== Small molecules identified in oregano (Origanum vulgare) by positive-mode LC-MS/MS ==

Oregano sold as a food herb was extracted with ethanol and analysed by reversed-phase LC-MS/MS in positive ion mode. Compounds were named by matching fragment spectra to reference libraries, so the list is a partial and library-dependent view.

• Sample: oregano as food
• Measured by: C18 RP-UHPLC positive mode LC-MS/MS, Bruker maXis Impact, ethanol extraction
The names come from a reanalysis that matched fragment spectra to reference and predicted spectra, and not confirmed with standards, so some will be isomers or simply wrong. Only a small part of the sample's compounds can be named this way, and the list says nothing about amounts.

• 12-Hydroxyjasmonic acid
• Adenine
• Indole-3-carboxylic acid
• Phenylalanine
• Sakuranetin
• Tryptophan
• Tyrosine

12-Hydroxyjasmonic acid is a product of jasmonate hormone metabolism, and sakuranetin is a methylated flavanone. Both are plant-specialised metabolites, although an isomeric flavanone cannot be ruled out for the latter.